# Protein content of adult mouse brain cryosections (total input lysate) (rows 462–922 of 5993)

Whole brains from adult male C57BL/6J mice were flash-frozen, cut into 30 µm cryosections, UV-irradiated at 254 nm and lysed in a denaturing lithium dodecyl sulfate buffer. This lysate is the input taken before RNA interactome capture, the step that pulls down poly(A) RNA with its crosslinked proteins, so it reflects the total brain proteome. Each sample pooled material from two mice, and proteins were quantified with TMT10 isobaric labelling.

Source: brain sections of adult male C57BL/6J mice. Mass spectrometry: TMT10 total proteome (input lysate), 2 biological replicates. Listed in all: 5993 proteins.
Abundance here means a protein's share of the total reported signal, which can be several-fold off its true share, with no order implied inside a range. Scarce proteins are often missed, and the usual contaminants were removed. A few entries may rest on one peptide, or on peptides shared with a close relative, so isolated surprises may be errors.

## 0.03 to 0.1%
symbol,protein
Abr,Active breakpoint cluster region-related protein
Acaca,Acetyl-CoA carboxylase 1
Acad9,"Complex I assembly factor ACAD9, mitochondrial"
Acin1,Apoptotic chromatin condensation inducer in the nucleus
Aco1,Cytoplasmic aconitate hydratase
Acot9,"Acyl-coenzyme A thioesterase 9, mitochondrial"
Acsbg1,Long-chain-fatty-acid--CoA ligase ACSBG1
Actn2,Alpha-actinin-2
Actr2,Actin-related protein 2
Adam22,Disintegrin and metalloproteinase domain-containing protein 22
Adam23,Disintegrin and metalloproteinase domain-containing protein 23
Adap1,Protein Adap1
Add3,Gamma-adducin
Adss,Adenylosuccinate synthetase isozyme 2
Adss1,Adenylosuccinate synthetase isozyme 1
Agk,"Acylglycerol kinase, mitochondrial"
Ahnak,Protein Ahnak
Ahsa1,Activator of 90 kDa heat shock protein ATPase homolog 1
Aifm1,"Apoptosis-inducing factor 1, mitochondrial"
Ak1,Adenylate kinase isoenzyme 1
Akap5,A-kinase anchor protein 5
Akr1a1,Alcohol dehydrogenase
Aldh2,"Aldehyde dehydrogenase, mitochondrial"
Aldh4a1,"Delta-1-pyrroline-5-carboxylate dehydrogenase, mitochondrial"
Aldh9a1,4-trimethylaminobutyraldehyde dehydrogenase
Ap1b1,AP-1 complex subunit beta-1
Ap1g1,AP-1 complex subunit gamma-1
Ap3d1,AP-3 complex subunit delta-1
Apoa1,Apolipoprotein A-I
Apoe,Apolipoprotein E
Appl1,DCC-interacting protein 13-alpha
Arcn1,Coatomer subunit delta
Arf3,ADP-ribosylation factor 3
Arfgap1,ADP-ribosylation factor GTPase-activating protein 1
Arfgef1,Brefeldin A-inhibited guanine nucleotide-exchange protein 1
Arhgap5,Rho GTPase-activating protein 5
Atad3a,ATPase family AAA domain-containing protein 3A
Atp5po,"ATP synthase peripheral stalk subunit OSCP, mitochondrial"
Atp6v1e1,V-type proton ATPase subunit E 1
Auh,"Methylglutaconyl-CoA hydratase, mitochondrial"
Baiap2,Brain-specific angiogenesis inhibitor 1-associated protein 2
Basp1,Brain acid soluble protein 1
Bdh1,"D-beta-hydroxybutyrate dehydrogenase, mitochondrial"
Blmh,Bleomycin hydrolase
Ca8,Carbonic anhydrase-related protein
Cadm1,Cell adhesion molecule 1
Cadm4,Cell adhesion molecule 4
Cadps2,Calcium-dependent secretion activator 2
Calb1,Calbindin
Calb2,Calretinin
Camk2d,Calcium/calmodulin-dependent protein kinase type II subunit delta
Camk2g,Calcium/calmodulin-dependent protein kinase type II subunit gamma
Camkv,CaM kinase-like vesicle-associated protein
Capn2,Calpain-2 catalytic subunit
Capzb,F-actin-capping protein subunit beta
Cask,Peripheral plasma membrane protein CASK
Caskin1,Caskin-1
Cd82,CD82 antigen
Cd9,CD9 antigen
Cdh13,Cadherin-13
Cit,Citron Rho-interacting kinase
Ckap4,Cytoskeleton-associated protein 4
Clasp1,CLIP-associating protein 1
Clip1,CAP-Gly domain-containing linker protein 1
Clta,Clathrin light chain A
Cluh,Clustered mitochondria protein homolog
Cndp2,Cytosolic non-specific dipeptidase
Col6a3,Protein Col6a3
Copb1,Coatomer subunit beta
Copb2,Coatomer subunit beta'
Cops4,COP9 signalosome complex subunit 4
Cotl1,Coactosin-like protein
Cpne1,Copine-1
Cpt2,"Carnitine O-palmitoyltransferase 2, mitochondrial"
Cryab,Alpha-crystallin B chain
Cul1,Cullin-1
Cul2,Cullin-2
Cul3,Cullin-3
Cul5,Cullin-5
Dbnl,Drebrin-like protein
Dbt,"Lipoamide acyltransferase component of branched-chain alpha-keto acid dehydrogenase complex, mitochondrial"
Dclk1,Serine/threonine-protein kinase DCLK1
Dclk2,Serine/threonine-protein kinase DCLK2
Ddah1,"N(G),N(G)-dimethylarginine dimethylaminohydrolase 1"
Ddx1,ATP-dependent RNA helicase DDX1
Ddx5,Probable ATP-dependent RNA helicase DDX5
Dip2c,Dip2c protein
Dlg3,Disks large homolog 3
Dnaja2,DnaJ homolog subfamily A member 2
Dnm3,Dynamin-3
Dpp3,Dipeptidyl peptidase 3
Dsp,Desmoplakin
Ech1,"Delta(3,5)-Delta(2,4)-dienoyl-CoA isomerase, mitochondrial"
Eef1a1,Elongation factor 1-alpha 1
Eef1g,Elongation factor 1-gamma
Eif4a2,Eukaryotic initiation factor 4A-II
Eif4b,Eukaryotic translation initiation factor 4B
Eif4g1,Eukaryotic translation initiation factor 4 gamma 1
Eno3,Beta-enolase
Enpp6,Ectonucleotide pyrophosphatase/phosphodiesterase family member 6
Fermt2,Fermitin family homolog 2
Fkbp8,Peptidyl-prolyl cis-trans isomerase FKBP8
Fundc2,FUN14 domain-containing protein 2
G3X9L6,
Gabbr2,Gamma-aminobutyric acid type B receptor subunit 2
Ganab,Neutral alpha-glucosidase AB
Gap43,Neuromodulin
Gcn1,Stalled ribosome sensor GCN1
Gdi2,Rab GDP dissociation inhibitor beta
Gna13,Guanine nucleotide-binding protein subunit alpha-13
Gnaq,Guanine nucleotide-binding protein G(q) subunit alpha
Gnb5,Guanine nucleotide-binding protein subunit beta-5
Gpd1,Glycerol-3-phosphate dehydrogenase
Gpd1l,Glycerol-3-phosphate dehydrogenase 1-like protein
Gpm6b,"Glycoprotein m6b, isoform CRA_g"
Gria1,Glutamate receptor 1
Gria3,Glutamate receptor 3
Grid2,"Glutamate receptor ionotropic, delta-2"
Grin2b,"Glutamate receptor ionotropic, NMDA 2B"
H1-0,Histone H1.0
Hadh,"Hydroxyacyl-coenzyme A dehydrogenase, mitochondrial"
Hba-a1,Alpha globin 1
Hdlbp,"High density lipoprotein (HDL) binding protein, isoform CRA_d"
Hibch,"3-hydroxyisobutyryl-CoA hydrolase, mitochondrial"
Hnrnpa0,Heterogeneous nuclear ribonucleoprotein A0
Hnrnpa1,Heterogeneous nuclear ribonucleoprotein A1
Hnrnpk,Heterogeneous nuclear ribonucleoprotein K
Hnrnpr,Heterogeneous nuclear ribonucleoprotein R
Hnrnpul2,Heterogeneous nuclear ribonucleoprotein U-like protein 2
Hp1bp3,Heterochromatin protein 1-binding protein 3
Hpx,Hemopexin
Hsd17b4,Peroxisomal multifunctional enzyme type 2
Hyou1,Hypoxia up-regulated protein 1
Ide,Insulin-degrading enzyme
Idh1,Isocitrate dehydrogenase [NADP] cytoplasmic
Impa1,Inositol (Myo)-1(Or 4)-monophosphatase 1
Inpp1,Inositol polyphosphate 1-phosphatase
Inpp5a,Inositol polyphosphate-5-phosphatase A
Itgav,Integrin alpha-V
Itsn1,Intersectin-1
Ivd,"Isovaleryl-CoA dehydrogenase, mitochondrial"
Kalrn,Kalirin
Kcnab2,Voltage-gated potassium channel subunit beta-2
Kif2a,Kinesin-like protein
L1cam,Neural cell adhesion molecule L1
Lama2,Laminin subunit alpha-2
Lamb2,Laminin subunit beta-2
Lasp1,LIM and SH3 domain protein 1
Ldha,L-lactate dehydrogenase
Lgi3,Leucine-rich repeat LGI family member 3
Lmna,Prelamin-A/C
Lmnb2,Lamin-B2
Lonp1,"Lon protease homolog, mitochondrial"
Luzp1,Leucine zipper protein 1
Macroh2a1,Core histone macro-H2A.1
Maob,Amine oxidase [flavin-containing] B
Mars,"Methionine--tRNA ligase, cytoplasmic"
Mccc2,"Methylcrotonoyl-CoA carboxylase beta chain, mitochondrial"
Mecp2,Methyl-CpG-binding protein 2
Mfn2,Mitofusin-2
Mllt4,Afadin
mt-Nd2,NADH-ubiquinone oxidoreductase chain 2
Mthfd1,"C-1-tetrahydrofolate synthase, cytoplasmic"
Mtor,Serine/threonine-protein kinase mTOR
Myh14,Myosin-14
Nae1,NEDD8-activating enzyme E1 regulatory subunit
Ndufa4,Cytochrome c oxidase subunit NDUFA4
Nedd4,E3 ubiquitin-protein ligase NEDD4
Nf1,Neurofibromin
Nipsnap2,Protein NipSnap homolog 2
Nono,Non-POU domain-containing octamer-binding protein
Nos1,"Nitric oxide synthase, brain"
Nrxn3,Neurexin-3
Nsfl1c,NSFL1 cofactor p47
Ogdhl,Protein Ogdhl
Ogt,UDP-N-acetylglucosamine--peptide N-acetylglucosaminyltransferase 110 kDa subunit
Oplah,5-oxoprolinase
Pacsin2,"Protein kinase C and casein kinase substrate in neurons 2, isoform CRA_a"
Paics,Bifunctional phosphoribosylaminoimidazole carboxylase/phosphoribosylaminoimidazole succinocarboxamide synthetase
Palm,Paralemmin-1
Pals2,Protein PALS2
Pcyt2,Ethanolamine-phosphate cytidylyltransferase
Pdia3,Protein disulfide-isomerase A3
Pdxp,Chronophin
Pfas,Phosphoribosylformylglycinamidine synthase
Pfkl,"ATP-dependent 6-phosphofructokinase, liver type"
Pgd,"6-phosphogluconate dehydrogenase, decarboxylating"
Phb1,Prohibitin 1
Phb2,Prohibitin-2
Phyhip,Phytanoyl-CoA hydroxylase-interacting protein
Pitpna,Phosphatidylinositol transfer protein alpha isoform
Pitpnm1,Membrane-associated phosphatidylinositol transfer protein 1
Pkp4,Plakophilin-4
Plaa,Phospholipase A-2-activating protein
Plcl1,Inactive phospholipase C-like protein 1
Pls3,Plastin-3
Plxna4,Plexin-A4
Ppfia3,Liprin-alpha-3
Ppib,Peptidyl-prolyl cis-trans isomerase B
Ppp1r12a,Protein phosphatase 1 regulatory subunit 12A
Ppp1r9a,Protein Ppp1r9a
Ppp1r9b,Neurabin-2
Ppp2r5d,Protein Ppp2r5d
Ppp3r1,Calcineurin subunit B type 1
Ppp5c,Serine/threonine-protein phosphatase
Prdx1,Peroxiredoxin-1
Prdx3,"Thioredoxin-dependent peroxide reductase, mitochondrial"
Prep,Prolyl endopeptidase
Prepl,Prolyl endopeptidase-like
Prkaca,cAMP-dependent protein kinase catalytic subunit alpha
Prkacb,cAMP-dependent protein kinase catalytic subunit beta
Prkar2a,"Protein kinase, cAMP dependent regulatory, type II alpha"
Prnp,Major prion protein
Psd3,PH and SEC7 domain-containing protein 3
Psma3,Proteasome subunit alpha type-3
Psma6,Proteasome subunit alpha type-6
Psmc1,26S proteasome regulatory subunit 4
Psmd1,26S proteasome non-ATPase regulatory subunit 1
Psmd2,26S proteasome non-ATPase regulatory subunit 2
Psmd3,26S proteasome non-ATPase regulatory subunit 3
Ptpn11,Tyrosine-protein phosphatase non-receptor type 11
Ptprs,Receptor-type tyrosine-protein phosphatase S
Pura,Transcriptional activator protein Pur-alpha
Pvalb,Parvalbumin alpha
Qdpr,Dihydropteridine reductase
Rab3b,Ras-related protein Rab-3B
Rab3c,Ras-related protein Rab-3C
Rap2b,Ras-related protein Rap-2b
Rapgef4,Rap guanine nucleotide exchange factor 4
Rars1,"Arginine--tRNA ligase, cytoplasmic"
Rasal1,RasGAP-activating-like protein 1
Rbmx,"RNA-binding motif protein, X chromosome"
Rheb,GTP-binding protein Rheb
Rims1,Regulating synaptic membrane exocytosis protein 1
Rpl5,Large ribosomal subunit protein uL18
Rpl6,Large ribosomal subunit protein eL6
Rpl8,Large ribosomal subunit protein uL2
Rpn1,Dolichyl-diphosphooligosaccharide--protein glycosyltransferase subunit 1
Rps2,Small ribosomal subunit protein uS5
Rps3,Small ribosomal subunit protein uS3
Rufy3,Protein RUFY3
Ruvbl2,RuvB-like helicase
Sacm1l,Phosphatidylinositol-3-phosphatase SAC1
Safb,Scaffold attachment factor B1
Scamp1,Secretory carrier membrane protein 1
Scrn1,Secernin-1
Sept2,Septin-2
Sept8,Septin-8
Septin4,Septin-4
Septin9,Septin-9
Serpinb1a,Leukocyte elastase inhibitor A
Sf3b1,Splicing factor 3B subunit 1
Sfpq,"Splicing factor, proline- and glutamine-rich"
Sfxn5,Sideroflexin-5
Shank1,SH3 and multiple ankyrin repeat domains protein 1
Shank2,SH3 and multiple ankyrin repeat domains protein 2
Shank3,SH3 and multiple ankyrin repeat domains protein 3
Sirt2,NAD-dependent protein deacetylase sirtuin-2
Slc1a4,Neutral amino acid transporter A
Slc25a22,Mitochondrial glutamate carrier 1
Slc25a5,ADP/ATP translocase 2
Slc6a1,Sodium- and chloride-dependent GABA transporter 1
Slc8a1,Sodium/calcium exchanger 1
Smc1a,Structural maintenance of chromosomes protein 1A
Smc3,Structural maintenance of chromosomes protein
Snca,Alpha-synuclein
Snd1,Staphylococcal nuclease domain-containing protein 1
Snrnp70,U1 small nuclear ribonucleoprotein 70 kDa
Snx2,Sorting nexin-2
Sorbs2,Sorbin and SH3 domain-containing protein 2
Srrm2,Serine/arginine repetitive matrix protein 2
Strap,Serine-threonine kinase receptor-associated protein
Syn2,Synapsin-2
Syncrip,Heterogeneous nuclear ribonucleoprotein Q
Syngr3,Synaptogyrin-3
Taldo1,Transaldolase
Tbc1d10b,TBC1 domain family member 10B
Tcof1,Treacle protein
Tecpr1,Tectonin beta-propeller repeat-containing protein 1
Tecr,Very-long-chain enoyl-CoA reductase
Tfrc,Transferrin receptor protein 1
Timm44,Mitochondrial import inner membrane translocase subunit TIM44
Tjp1,Tight junction protein ZO-1
Tjp2,Tight junction protein 2
Tnc,Tenascin
Top2b,DNA topoisomerase 2-beta
Tpm3,Tropomyosin alpha-3 chain
Trim2,Tripartite motif-containing protein 2
Trim28,Transcription intermediary factor 1-beta
Trim3,Tripartite motif-containing protein 3
Trio,Triple functional domain protein
Ttyh1,Protein tweety homolog 1
Tubb4a,Tubulin beta-4A chain
Ube2o,(E3-independent) E2 ubiquitin-conjugating enzyme UBE2O
Ube3a,Ubiquitin-protein ligase E3A
Ubtf,Nucleolar transcription factor 1
Usp14,Ubiquitin carboxyl-terminal hydrolase 14
Usp24,Ubiquitin carboxyl-terminal hydrolase 24
Utrn,Protein Utrn
Vat1l,Synaptic vesicle membrane protein VAT-1 homolog-like
Vps50,Syndetin
Vsnl1,Visinin-like protein 1
Wars1,"Tryptophan--tRNA ligase, cytoplasmic"
Wdfy3,WD repeat and FYVE domain-containing protein 3
Xpo7,Exportin-7
Yars,Tyrosine--tRNA ligase
Ykt6,Synaptobrevin homolog YKT6
Ywhab,14-3-3 protein beta/alpha
Ywhah,14-3-3 protein eta
Ywhaq,14-3-3 protein theta

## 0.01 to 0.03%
gene,protein
Abcb7,"Iron-sulfur clusters transporter ABCB7, mitochondrial"
Acan,Aggrecan core protein
Acss1,Acetyl-coenzyme A synthetase
Actr3,Actin-related protein 3
Adgrl1,Adhesion G protein-coupled receptor L1
Adh5,Alcohol dehydrogenase class-3
Agpat3,1-acyl-sn-glycerol-3-phosphate acyltransferase gamma
Aldh7a1,Alpha-aminoadipic semialdehyde dehydrogenase
Anp32a,Acidic leucine-rich nuclear phosphoprotein 32 family member A
Ap2s1,AP-2 complex subunit sigma
Apob,Apolipoprotein B-100
Atic,Bifunctional purine biosynthesis protein ATIC
Atl1,Atlastin-1
Atp5f1e,"ATP synthase F(1) complex subunit epsilon, mitochondrial"
Atp6v1h,V-type proton ATPase subunit H
Bsg,Basigin
Calu,Calumenin
Cars1,"Cysteine--tRNA ligase, cytoplasmic"
Casq2,Calsequestrin
Cd47,Leukocyte surface antigen CD47
Cd81,CD81 antigen
Cdc42bpa,Serine/threonine-protein kinase MRCK alpha
Chl1,Neural cell adhesion molecule L1-like protein
Clint1,Clathrin interactor 1
Clybl,"Citramalyl-CoA lyase, mitochondrial"
Coro2b,Coronin-2B
Cryz,Quinone oxidoreductase
Ctbp1,C-terminal-binding protein 1
Ctnnd2,Catenin delta-2
Ctsd,Cathepsin D
Cyc1,"Cytochrome c1, heme protein, mitochondrial"
Cyrib,CYFIP-related Rac1 interactor B
Ddx46,Probable ATP-dependent RNA helicase DDX46
Dgkb,Diacylglycerol kinase beta
Dhx15,ATP-dependent RNA helicase DHX15
Diras2,GTP-binding protein Di-Ras2
Dnajc5,DnaJ homolog subfamily C member 5
Dync1li2,Cytoplasmic dynein 1 light intermediate chain 2
Eci1,"Enoyl-CoA delta isomerase 1, mitochondrial"
Eftud2,116 kDa U5 small nuclear ribonucleoprotein component
Ehd3,EH domain-containing protein 3
Eif3b,Eukaryotic translation initiation factor 3 subunit B
Eif5b,Eukaryotic translation initiation factor 5B
Elavl1,ELAV-like protein 1
Eml2,Echinoderm microtubule-associated protein-like 2
Esyt1,Extended synaptotagmin-1
Exoc1,Exocyst complex component 1
Exoc8,Exocyst complex component 8
FAM120A,Constitutive coactivator of PPAR-gamma-like protein 1
Fga,Fibrinogen alpha chain
Gart,Trifunctional purine biosynthetic protein adenosine-3
Gfm1,"Elongation factor G, mitochondrial"
Gls,"Glutaminase kidney isoform, mitochondrial"
Gnl1,Guanine nucleotide-binding protein-like 1
Grm1,Metabotropic glutamate receptor 1
H1-3,Histone H1.3
Hcn2,Potassium/sodium hyperpolarization-activated cyclic nucleotide-gated channel 2
Hnrnpd,Heterogeneous nuclear ribonucleoprotein D0
Ilf3,Interleukin enhancer-binding factor 3
Ipo7,Importin-7
Iqgap2,Ras GTPase-activating-like protein IQGAP2
Iqsec2,ARF6 guanine nucleotide exchange factor IQArfGEF
Jam3,Junctional adhesion molecule C
Kcnj10,ATP-sensitive inward rectifier potassium channel 10
Klc1,Kinesin light chain 1
Lama4,Laminin subunit alpha-4
Lama5,Laminin subunit alpha-5
Lamc1,Laminin subunit gamma-1
Lars1,"Leucine--tRNA ligase, cytoplasmic"
Lrba,Lipopolysaccharide-responsive and beige-like anchor protein
Map7d1,MAP7 domain-containing protein 1
Mapre3,Microtubule-associated protein
Mboat7,Membrane-bound acylglycerophosphatidylinositol O-acyltransferase MBOAT7
Mccc1,"Methylcrotonoyl-CoA carboxylase subunit alpha, mitochondrial"
Mical3,[F-actin]-monooxygenase MICAL3
Mobp,Myelin-associated oligodendrocyte basic protein
Msn,Moesin
Myl2,"Myosin regulatory light chain 2, ventricular/cardiac muscle isoform"
Myl6,Myosin light polypeptide 6
Myo1b,Unconventional myosin-Ib
Ndufs8,NADH dehydrogenase (Ubiquinone) Fe-S protein 8
Nedd4l,E3 ubiquitin-protein ligase NEDD4-like
Nherf1,Na(+)/H(+) exchange regulatory cofactor NHE-RF1
Nomo1,BOS complex subunit NOMO1
Padi2,Protein-arginine deiminase type-2
Pccb,"Propionyl-CoA carboxylase beta chain, mitochondrial"
Pcmt1,Protein-L-isoaspartate O-methyltransferase
Pebp1,Phosphatidylethanolamine-binding protein 1
Picalm,Phosphatidylinositol-binding clathrin assembly protein
Plcb4,Phosphoinositide phospholipase C
Por,NADPH--cytochrome P450 reductase
Ppm1a,Protein phosphatase 1A
Ppm1h,Protein phosphatase 1H
Ppp1r7,Protein phosphatase 1 regulatory subunit 7
Prdx6,Peroxiredoxin-6
Psma7,Proteasome subunit alpha type
Psmc2,26S proteasome regulatory subunit 7
Psmc4,26S proteasome regulatory subunit 6B
Psmd13,26S proteasome non-ATPase regulatory subunit 13
Puf60,Poly(U)-binding-splicing factor PUF60
Rab11b,Ras-related protein Rab-11B
Rab2a,Ras-related protein Rab-2A
Rab35,"RAB35, member RAS oncogene family"
Rab3gap2,Rab3 GTPase-activating protein non-catalytic subunit
Rab7a,Ras-related protein Rab-7a
Rab8b,Ras-related protein Rab-8B
Rala,Ras-related protein Ral-A
Rapgef2,Rap guanine nucleotide exchange factor 2
Rbm39,RNA-binding protein 39
Rdx,Radixin
Rph3a,Rabphilin-3A
Rpn2,Dolichyl-diphosphooligosaccharide--protein glycosyltransferase subunit 2
Rps3a,Small ribosomal subunit protein eS1
Rps4x,Small ribosomal subunit protein eS4
Rps6,Small ribosomal subunit protein eS6
Sec31a,Protein transport protein Sec31A
Sept11,Septin-11
Serpina3k,"Serine (or cysteine) peptidase inhibitor, clade A, member 3K"
Setd7,Histone-lysine N-methyltransferase SETD7
Sfxn1,Sideroflexin-1
Slc25a18,Mitochondrial glutamate carrier 2
Slc4a1,Band 3 anion transport protein
Sncb,Beta-synuclein
Snta1,Alpha-1-syntrophin
Sod1,Superoxide dismutase [Cu-Zn]
Son,Protein SON
Sptbn4,Protein Sptbn4
Srsf2,Serine/arginine-rich splicing factor 2
Sub1,Activated RNA polymerase II transcriptional coactivator p15
Suclg2,"Succinate--CoA ligase [GDP-forming] subunit beta, mitochondrial"
Supt5h,Transcription elongation factor SPT5
Syt12,Synaptotagmin XII
Tars1,"Threonine--tRNA ligase 1, cytoplasmic"
Tbcd,Tubulin-specific chaperone D
Thrap3,Thyroid hormone receptor-associated protein 3
Tmem65,Transmembrane protein 65
Tubb4b,Tubulin beta-4B chain
Uggt1,UDP-glucose:glycoprotein glucosyltransferase 1
Unc80,Protein unc-80 homolog
Upf1,Regulator of nonsense transcripts 1
Uqcrb,Cytochrome b-c1 complex subunit 7
Uqcrfs1,"Cytochrome b-c1 complex subunit Rieske, mitochondrial"
Vps13a,Intermembrane lipid transfer protein VPS13A
Vps26b,Vacuolar protein sorting-associated protein 26B
Vps29,Vacuolar protein sorting-associated protein 29
Vps45,Vacuolar protein sorting-associated protein 45
Wasf1,Actin-binding protein WASF1
Washc2,WASH complex subunit 2
Wdr44,WD repeat-containing protein 44
Wdr47,WD repeat-containing protein 47
Xpo1,Exportin-1